ZBTB2 – Zinc finger and BTB domain-containing protein 2 in Homo sapiens [Q8N680]

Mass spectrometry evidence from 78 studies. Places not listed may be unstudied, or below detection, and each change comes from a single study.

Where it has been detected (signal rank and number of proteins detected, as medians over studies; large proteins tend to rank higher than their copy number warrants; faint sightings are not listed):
D283 Med cells: #4300 of 9600 (1 study)
HMC3 cells: #4100 of 8200 (1 study)
SU.86.86 cells: #4100 of 7900 (1 study)
HEK293 Flp-In cells: #4400 of 8400 (1 study)
KYSE-270 cells: #4400 of 8300 (1 study)
induced pluripotent stem cells: #4300 of 7800 (5 studies, 3600 to 4900)
CD4+ T cells: #4300 of 7700 (1 study)
1321N1 cells: #5200 of 11000 (1 study)
HCT116 cells: #5000 of 9600 (2 studies, 4600 to 5500)
JJN-3 cells: #4800 of 8400 (1 study)
Flp-In 293 cells: #4600 of 7700 (1 study)
MIA PaCa-2 cells: #4900 of 8600 (1 study)
NCI-H929 cells: #4800 of 8500 (1 study)
HEK293T cells: #4700 of 8000 (8 studies, middle half 3300 to 5600)
fibroblasts: #4700 of 7600 (1 study)
trophectoderm-like cells: #5100 of 8600 (1 study)
MCF7 cells: #4700 of 7600 (4 studies, 1500 to 5200)
Caco-2 cells (Homo sapiens with Severe acute respiratory syndrome coronavirus 2): #4700 of 7400 (1 study)
THP-1 cells: #4600 of 7100 (1 study)
BT-20 cells: #5000 of 8100 (1 study)
MCF10A cells: #4400 of 6300 (1 study)
embryonic stem cells: #4600 of 6900 (1 study)
Caco-2 cells: #4800 of 7400 (1 study)
cultured breast cell line: #4700 of 6900 (1 study)
Calu-3 cells (Homo sapiens with Severe acute respiratory syndrome coronavirus 2): #4900 of 7400 (1 study)
Calu-3 cells: #4900 of 7400 (1 study)
iPSC-derived cardiomyocytes: #5300 of 8600 (2 studies, 4200 to 6500)
HEK293 cells: #5500 of 8600 (6 studies, 3900 to 6300)
HAP1 cells: #5200 of 7600 (1 study)
Huh7 cells: #6200 of 11000 (1 study)
U2OS cells: #5400 of 8000 (1 study)
TT cells: #5400 of 8100 (1 study)
Flp-In T-REx 293 cells: #5600 of 8300 (1 study)
HT-29 cells: #5600 of 8300 (2 studies, 4400 to 6700)
COR-L24 cells: #5700 of 8500 (1 study)
NALM-6 cells: #5600 of 8100 (1 study)
MM.1S cells: #5700 of 8300 (1 study)
MDA-MB-231 cells: #6000 of 9400 (1 study)
embryoid bodies: #6200 of 9500 (1 study)
ovarian tumor: #6000 of 8900 (1 study)
LS180 cells: #6600 of 11000 (1 study)
MDA-MB-468 cells: #7100 of 11000 (1 study)
SK-MEL-28 cells: #7300 of 11000 (1 study)
Merkel cell carcinoma xenograft tumor (Homo sapiens with Mus musculus): #7200 of 11000 (1 study)

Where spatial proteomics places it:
nucleus: NCI-H1975 cells, NCI-H727 cells, HEK293 cells, iNeurons
nucleus, including speckles: HCC827 cells, NCI-H322 cells

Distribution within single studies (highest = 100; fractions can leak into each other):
fractions of neural stem cells: nucleus 100, cytosol 20, whole 17

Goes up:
gefitinib (48 h) vs untreated, both with control siRNA, in human A431 epidermoid carcinoma cells: 1.3-fold (n=3)
covalent PIN1 inhibitor CL74 vs DMSO, in cultured human cells: 1.3-fold (n=2)
chronic heat stress 39 °C for 1 day vs 37 °C, wild type, in human HEK293T cells: 1.6-fold (n=3)
narciclasine (24 h) vs DMSO, in human HMC3 microglial cells: 1.9-fold (n=3)
elesclomol with CuCl2 vs vehicle (DMSO), in human HT-1080 fibrosarcoma cells: 1.5-fold (n=3)
long-term estrogen deprivation vs parental regular medium, in human MCF7 breast cancer cells: 1.6-fold (n=3)

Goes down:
gefitinib-resistant HCC827/GR vs parental HCC827, in human HCC827 lung adenocarcinoma cells: 2.8-fold (n=3)
14 days on 2D polystyrene vs day 0, in CD34-positive hematopoietic stem cells from mobilized peripheral blood of healthy donors, expanded in vitro: 1.7-fold (n=4)
14 days on 3D PDMS scaffolds vs day 0, in CD34-positive hematopoietic stem cells from mobilized peripheral blood of healthy donors, expanded in vitro: 1.7-fold (n=4)
replicative senescent vs proliferative, in NP-40-insoluble fraction of human IMR90 lung fibroblasts: 2.6-fold (n=4)
day 2 vs day 0 of neuronal differentiation, in H9 human embryonic stem cells differentiating into induced neurons by NGN2 induction: 1.5-fold (n=2)
day 7 of neuronal induction vs undifferentiated iPSCs, in human iPSC-derived cells carrying doxycycline-inducible NGN2, cultured feeder-free: 2.3-fold (n=3)
day 14 of neuronal induction vs undifferentiated iPSCs, in human iPSC-derived cells carrying doxycycline-inducible NGN2, cultured feeder-free: 2.6-fold (n=3)
day 60 vs day 5 of maturation, wild type, in human iPSC-derived cardiomyocytes: 4.7-fold (n=3)
iPSC-derived endothelial cells (day 21) vs undifferentiated iPSCs, in human iPSC-derived endothelial cells vs human induced pluripotent stem cells: 3.3-fold (n=3)
day 10 of neuronal differentiation vs undifferentiated iPSCs, in human KOLF2.1J iPSCs differentiated into neurons in culture: 1.8-fold (n=5)
day 14 of neuronal differentiation vs undifferentiated iPSCs, in human KOLF2.1J iPSCs differentiated into neurons in culture: 2.4-fold (n=5)
day 21 of neuronal differentiation vs undifferentiated iPSCs, in human KOLF2.1J iPSCs differentiated into neurons in culture: 2.8-fold (n=5)
CD44 siRNA knockdown vs control, in human MDA-MB-231 breast cancer cells: 1.5-fold (n=3)
palbociclib (7 days) vs DMSO, in serum-containing medium, in human MDA-MB-231 breast cancer cells: 2.5-fold (n=2)
palbociclib (7 days) vs DMSO, serum-free medium for the last 24 h, in human MDA-MB-231 breast cancer cells: 2.1-fold (n=3)
RMC-7977 (168 h) vs DMSO, in human PANC-1 pancreatic cancer cells: 2.2-fold (n=3)
5 uM brequinar (7 days) vs DMSO, in human PaTu-8902 pancreatic cancer cells: 1.3-fold (n=3)
acidic pH 6.4 vs pH 7.4, both in hypoxia, in human SW1222 colorectal cancer cells: 1.8-fold (n=3)
2% DMSO vs N2B27 medium without DMSO, in human naive pluripotent stem cells differentiated in 2D culture toward trophectoderm: 1.6-fold
temozolomide for 6 days vs untreated, in human U251 glioblastoma cells under continuous temozolomide treatment: 1.6-fold (n=5)
H2O2 (20 min) vs untreated, in chromatin fraction of human U2OS cells: 1.6-fold (n=4)
H2O2 (60 min) vs untreated, in chromatin fraction of human U2OS cells: 1.6-fold (n=4)

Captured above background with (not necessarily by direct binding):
KRAS G12V PhastID pull-down vs no-bait control, in PhastID proximity-labeling streptavidin pull-downs from human A549 cells: quantified only in KRAS G12V bait (n=3)
anti-SND1 pull-down vs IgG, SARS-CoV-2 infected cells, in co-immunoprecipitations from human A549-ACE2 cells: 2.3-fold (n=2)
guanidine-extracted ECM-enriched fraction vs tissue lysis buffer soluble fraction, in engineered vascular tissues (fibrin-based 3D hydrogels) from primary human aortic smooth muscle cells, deglycosylated: quantified only in GuHCl ECM (n=7)
HDAC1-FLAG pull-down vs control pull-down, in anti-FLAG pull-downs from human HAP1 cells: quantified only in HDAC1-FLAG (n=3)
anti-Protrudin immunoprecipitation vs no-antibody control, in immunoprecipitates from DSP-crosslinked human HCT116 cells: quantified only in Protrudin IP (n=3)
anti-SUMO2/3 IP vs control IgG IP, in wild-type cells, in immunoprecipitates from human U2OS cells: quantified only in WT SUMO2/3 IP (n=3)
anti-SUMO2/3 IP vs control IgG IP, in SENP3 knockout cells, in immunoprecipitates from human U2OS cells: quantified only in KO SUMO2/3 IP (n=3)
TurboID-Δ133p53β pull-down vs TurboID alone, in streptavidin pull-downs from human U2OS Flp-In T-REx cells expressing TurboID fusions, induced with tetracycline for 24 h: 2.9-fold (n=3)
SUMO2/3 pull-down vs IgG control pull-down, vehicle-treated, in RIME chromatin pull-downs from human VCaP cells: quantified only in SUMO DMSO vehicle (n=3)

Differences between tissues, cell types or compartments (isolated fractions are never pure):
nucleus vs cytosol, resting cells, in Homo sapiens CD4+ T cells: 8.6-fold higher (n=3)
nuclear vs cytoplasmic fraction, mock-infected, in Homo sapiens foreskin fibroblasts: quantified only in Nucleus mock (n=3)
nucleus vs whole cell input, in human neural stem cells: 5.7-fold higher (n=4)
nucleus vs cytosol, in human neural stem cells: 5-fold higher (n=4)

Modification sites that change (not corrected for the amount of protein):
K154 acetylation (Q8N680): HDAC3 knockout with catalytically inactive HDAC3 vs wild type, in human HAP1 cells: 1.9-fold higher (n=3)
S167 phosphorylation (Q8N680): additional 10% serum (10 min) vs untreated, in human SU-DHL-4 cells: 17-fold higher (n=4)
S178 phosphorylation (Q8N680): 10% serum (10 min) vs untreated, in human HaCaT cells: 11-fold higher (n=4)
S178 phosphorylation (Q8N680): 10% serum (10 min) vs untreated, in human ML-1 cells: 8.3-fold higher (n=4)
S182 phosphorylation (Q8N680): 10% serum (10 min) vs untreated, in human HaCaT cells: 41-fold lower (n=4)
S182 phosphorylation (Q8N680): 10% serum (10 min) vs untreated, in human ML-1 cells: 5.5-fold lower (n=4)
S435 phosphorylation (Q8N680): additional 10% serum (10 min) vs untreated, in human SU-DHL-4 cells: 6.6-fold higher (n=4)
S488 phosphorylation (Q8N680): copanlisib plus subasumstat (24 h) vs vehicle control (24 h), in human pancreatic ductal adenocarcinoma cells: 1.7-fold lower (n=3)
T494 phosphorylation (Q8N680): copanlisib plus subasumstat (24 h) vs vehicle control (24 h), in human pancreatic ductal adenocarcinoma cells: 1.6-fold lower (n=3)